ddl, D-alanine--D-alanine ligase in Clostridioides difficile

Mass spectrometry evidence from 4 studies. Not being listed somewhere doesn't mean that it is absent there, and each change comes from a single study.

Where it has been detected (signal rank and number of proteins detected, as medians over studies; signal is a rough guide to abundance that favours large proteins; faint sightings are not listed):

• spores | #140 of 1100 (1 study)
• cultured cells (Clostridioides difficile with Agathobacter rectalis) | #360 of 1700 (1 study)
• cultured cells | #670 of 1600 (3 studies, 250 to 810)

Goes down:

• co-culture with Agathobacter rectalis vs mono-culture, in Clostridioides difficile 630 grown anaerobically in mGAM medium: 1.5-fold (n=4)